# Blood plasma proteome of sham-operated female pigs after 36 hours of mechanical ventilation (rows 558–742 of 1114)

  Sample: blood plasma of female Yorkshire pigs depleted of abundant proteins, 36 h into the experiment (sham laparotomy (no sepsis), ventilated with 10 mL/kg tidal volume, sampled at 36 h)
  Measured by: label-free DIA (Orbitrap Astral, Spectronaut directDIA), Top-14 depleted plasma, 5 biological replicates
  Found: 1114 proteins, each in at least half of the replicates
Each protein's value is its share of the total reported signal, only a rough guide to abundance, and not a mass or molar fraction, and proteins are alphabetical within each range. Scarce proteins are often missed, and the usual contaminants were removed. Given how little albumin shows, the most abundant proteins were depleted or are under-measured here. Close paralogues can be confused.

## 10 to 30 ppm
Gene	Protein id	Protein
ADAMTSL4	A0A287ANN1	ADAMTS like 4
ALPL	A0A4X1W3F8	Alkaline phosphatase
AXL	A0A8W4FKK7	receptor protein-tyrosine kinase
C1QTNF3	B9UJD6	C1q and TNF related 3
CAP1	F1SMC0	Adenylyl cyclase-associated protein
CAPNS1	P04574	Calpain small subunit 1
CLIC1	A0A4X1VDN4	Chloride intracellular channel protein
CNTN4	A0A5G2R2D6	Contactin 4
COL3A1	A0A5G2QPG9	Collagen type III alpha 1 chain
CRTAC1	F1S8X2	Cartilage acidic protein 1
FBN1	F1SN67	Fibrillin 1
FGFR1	K7GQJ1	Fibroblast growth factor receptor
GAPDHS	F1RM74	Glyceraldehyde-3-phosphate dehydrogenase
ITGA2	F1SMF4	Integrin subunit alpha 2
LOC100739218	A0A5G2QVE1	Kazal-like domain-containing protein
MMP2	A0A4X1U8B7	72 kDa type IV collagenase
MMRN2	A0A287BB44	Multimerin 2
MSN	A0A8W4FGG7	Moesin
MYH1	Q9TV61	Myosin-1
NRP1	A0A5G2RE32	Neuropilin
P4HB	G9F6X8	Protein disulfide-isomerase
PTS	F1SM93	6-pyruvoyl tetrahydrobiopterin synthase
TUBB1	A5GFX6	Tubulin beta chain

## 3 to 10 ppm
Gene	Accession	Name
A0A8D0STA6	A0A8D0STA6	Uncharacterized protein
A0A8W4FCZ3	A0A8W4FCZ3	Laminin G domain-containing protein
A0A8W4FHP1	A0A8W4FHP1	CD99 antigen
A0A8W4FIZ4	A0A8W4FIZ4	Envelope glycoprotein
ACTN1	I3LLY3	Alpha-actinin-1
ACTN2	F1RHL9	Actinin alpha 2
ACTN4	A0A287A4Q7	Alpha-actinin-4
ACTR3	A0A286ZIH7	Actin-related protein 3
ADA2	P58780	Adenosine deaminase 2
AGRN	A0A286ZS39	Agrin
AHCY	Q710C4	Adenosylhomocysteinase
AHNAK2	A0A286ZXM0	PDZ domain-containing protein
ALDH9A1	Q29228	4-trimethylaminobutyraldehyde dehydrogenase
ALOX15	A0A2C9F3G7	Polyunsaturated fatty acid lipoxygenase ALOX15
ANG	P31346	Angiogenin
ANGPTL4	Q2TNK5	Angiopoietin-related protein 4
ANGPTL6	F1S3I1	Angiopoietin like 6
APOA5	A0A8W4FB62	Apolipoprotein A-V
ARF1	A0A8W4F8A7	ADP-ribosylation factor 1
ARPC3	B5APU8	Actin-related protein 2/3 complex subunit 3
ATP6AP1	K9IWA3	ATPase H+ transporting accessory protein 1
ATRN	A0A5K1UYV7	Attractin
B4GAT1	F1RUS9	Beta-1,4-glucuronyltransferase 1
BLVRB	I3LQH7	Biliverdin reductase B
BPIFB1	A7J149	BPI fold containing family B member 1
BSG	A0A5G2QGZ8	Basigin
BTK	I3LN58	Tyrosine-protein kinase
CA3	Q5S1S4	Carbonic anhydrase 3
CADM1	A0A5G2QPJ4	Cell adhesion molecule 1
CALD1	A0A8W4F6D0	Caldesmon 1
CALM3	A0A5G2QWK6	Calmodulin 3
CAVIN2	I3LDR9	Caveolae associated protein 2
CCDC126	A0A286ZZT8	Coiled-coil domain containing 126
CCL14	A0A4X1T626	C-C motif chemokine
CCN2	O19113	CCN family member 2
CD248	K7GPF5	CD248 molecule
CDH17	A0A286ZU93	Cadherin-17
CHI3L1	A0A287BKG2	Chitinase-3-like protein 1
CHIT1	F1S7U2	chitinase
CILP	A0A287BRX8	Cartilage intermediate layer protein
CKMT1A	F1SI77	Creatine kinase U-type, mitochondrial
COL11A1	A0A5G2RKA4	Collagen type XI alpha 1 chain
COL12A1	F1RQI0	Collagen type XII alpha 1 chain
COL2A1	A0A286ZWS8	Collagen type II alpha 1 chain
COL4A1	A0A8W4FCC2	Collagen type IV alpha 1 chain
COL5A1	F1S021	Collagen type V alpha 1 chain
CORO1C	F1RGA9	Coronin
CPA1	P09954	Carboxypeptidase A1
CPB1	P09955	Carboxypeptidase B
CST3	Q0Z8R0	Cystatin C
CST6	F1RU34	Cystatin E/M
CTRB2	I3LJ52	chymotrypsin
CTSH	O46427	Pro-cathepsin H
CYCS	P62895	Cytochrome c
DPP3	A0A5G2RLJ6	Dipeptidyl peptidase 3
DPP7	A0A286ZJD8	Dipeptidyl peptidase 7
DSC2	A0A287A191	Desmocollin 2
EEF2	A0A4X1VS57	Eukaryotic translation elongation factor 2
EFEMP2	A0A287BIU2	EGF containing fibulin extracellular matrix protein 2
EFHD2	F1SUW3	EF-hand domain family member D2
EHD3	A0A480REB3	EH domain containing 3
ESAM	A0A4X1VH14	Endothelial cell adhesion molecule
FABP1	P49924	Fatty acid-binding protein, liver
FABP6	P10289	Gastrotropin
FAH	A0A5G2QPJ7	Fumarylacetoacetase
FAM3C	A0A480TAV6	Protein FAM3C
FBLN2	F1SPG5	Fibulin 2
FH	P10173	Fumarate hydratase, mitochondrial
GAA	F1RZ82	Lysosomal alpha-glucosidase
GANAB	P79403	Neutral alpha-glucosidase AB
GBE1	A0A287AII8	1,4-alpha-glucan branching enzyme 1
GDI2	Q6Q7J2	Rab GDP dissociation inhibitor beta
GGH	A0A286ZMB2	folate gamma-glutamyl hydrolase
GM2A	A0A5G2QVV6	Ganglioside GM2 activator
GMDS	F1RX12	GDP-mannose 4,6-dehydratase
GNPDA1	A0A287AHC2	Glucosamine-6-phosphate isomerase
GPI	P08059	Glucose-6-phosphate isomerase
GSR	F1RX66	Glutathione reductase
HDLBP	A0A8W4FKC7	High density lipoprotein binding protein
HEXA	A0A287A7V3	Beta-hexosaminidase
HEXB	D0G6X8	Beta-hexosaminidase
HNRNPK	A0A4X1UTE2	Heterogeneous nuclear ribonucleoprotein K
HSP90AB1	F1RQU2	Heat shock protein HSP 90-beta
HSPA1B	Q6S4N2	Heat shock 70 kDa protein 1B
HSPE1	F1SMZ6	10 kDa heat shock protein, mitochondrial
HUWE1	K7GNJ7	HECT-type E3 ubiquitin transferase
IGFBP7	F1RVH7	Insulin like growth factor binding protein 7
IL6R	O18796	Interleukin-6 receptor subunit alpha
ILF3	K7GL83	Interleukin enhancer binding factor 3
ISOC1	F1RKJ9	Isochorismatase domain-containing protein 1
ITGA5	F1SR53	Integrin alpha-5
ITGB7	F1SGE7	Integrin beta
KIT	Q2HWD6	Mast/stem cell growth factor receptor Kit
LDB3	A0A287AM97	LIM domain binding 3
LOC100515166	A0A5G2QXD3	IF rod domain-containing protein
LOC100515741	A0A8W4F6U6	UDP-glucuronosyltransferase
LOC102161654	I3L932	Ig-like domain-containing protein
LRRFIP1	A0A5G2QS97	Leucine-rich repeat flightless-interacting protein 1
LTBP1	A0A286ZWQ1	Latent transforming growth factor beta binding protein 1
LTBP4	A0A5G2R0I5	Latent transforming growth factor beta binding protein 4
LYVE1	I3LTD0	Lymphatic vessel endothelial hyaluronan receptor 1
MADCAM1	Q2V6R9	Mucosal addressin cell adhesion molecule 1 isoform a
MARCKS	A0A287BRL8	Myristoylated alanine-rich C-kinase substrate
MET	Q2QLE0	Hepatocyte growth factor receptor
MFAP4	A0A287AB52	Microfibril associated protein 4
MGAT2	O19071	Alpha-1,6-mannosyl-glycoprotein 2-beta-N-acetylglucosaminyltransferase
MMP3	F1SV58	Stromelysin-1
MYBPC2	A0A5G2QJC1	Myosin binding protein C2
MYH11	A0A287BB68	Myosin-11
MYH4	Q9TV62	Myosin-4
MYL1	A0A8D0VIH6	Myosin light chain 1/3, skeletal muscle isoform
MYOM2	F1RVL5	Myomesin 2
NAGA	A0A287BPG3	Alpha-galactosidase
NECTIN1	Q9GL76	Nectin-1
NEO1	A0A286ZR55	Neogenin 1
NICOL1	F1S8R6	NELL2-interacting cell ontogeny regulator 1
NID2	A0A8W4FJT4	Nidogen 2
NME3	F1RG17	Nucleoside diphosphate kinase
NOTCH3	I3LB93	Notch receptor 3
OSTM1	F1RT27	Osteoclastosis associated transmembrane protein 1
PAM	A0A287A5G2	Peptidylglycine alpha-amidating monooxygenase
PAPLN	F1S3J7	Papilin, proteoglycan like sulfated glycoprotein
PDGFRA	A0A287AYB4	Platelet-derived growth factor receptor alpha
PDLIM1	F1SC51	PDZ and LIM domain 1
PI16	F1RVS9	Peptidase inhibitor 16
PLXDC1	F1RWK7	Plexin domain containing 1
PSMB7	A1XQU1	Proteasome subunit beta type-7
PSME2	Q863Z0	Proteasome activator complex subunit 2
PTPRD	A0A5G2R128	protein-tyrosine-phosphatase
PTPRJ	A0A287B2T2	protein-tyrosine-phosphatase
PTPRM	A0A287AGX0	protein-tyrosine-phosphatase
PTX3	F1SJM0	Pentraxin-3
PYGM	F1RQQ8	Alpha-1,4 glucan phosphorylase
Q28987	Q28987	Cystatin-A8
RAB1B	Q06AU7	Ras-related protein Rab-1B
RIF1	F1SHX3	Replication timing regulatory factor 1
RPIA	A2TLM1	Ribose-5-phosphate isomerase
RPL10A	A0A4X1T0H0	Ribosomal protein
S100A9	K7GME6	Protein S100-A9
SH3BGRL3	A0A286ZWS0	SH3 domain-binding glutamic acid-rich-like protein
SHTN1	A0A8D0X225	Shootin-1
SOD1	P04178	Superoxide dismutase [Cu-Zn]
SPARCL1	A0A286ZR80	SPARC like 1
SPINK1	P00998	Serine protease inhibitor Kazal-type 1
SPON1	A0A4X1TLK4	Spondin-1
SPON2	A0A287APN4	Spondin 2
ST6GAL1	A0A286ZSQ8	beta-galactoside alpha-(2,6)-sialyltransferase
SVEP1	A0A287AD30	Sushi, von Willebrand factor type A, EGF and pentraxin domain containing 1
TFG	A0A4X1UXG0	Trafficking from ER to golgi regulator
TGFBR3	P35054	Transforming growth factor beta receptor type 3
TIMD4	A0A4X1TXM3	T cell immunoglobulin and mucin domain containing 4
TIMP2	C0JPM4	Metalloproteinase inhibitor 2
TKT	A8U4R4	Transketolase
TMSB10	P21753	Thymosin beta-10
TMTC1	A0A287ADJ9	dolichyl-phosphate-mannose--protein mannosyltransferase
TNC	Q29116	Tenascin
TPM1	A0A287BHM1	Tropomyosin alpha-1 chain
TRHDE	A0A287AP33	Thyrotropin releasing hormone degrading enzyme
TXNDC5	A0A287ARZ1	Thioredoxin domain containing 5
UMOD	F1RPA9	Uromodulin
YWHAE	A0A5G2QI44	14-3-3 protein epsilon
ZYX	F1SRU2	Zyxin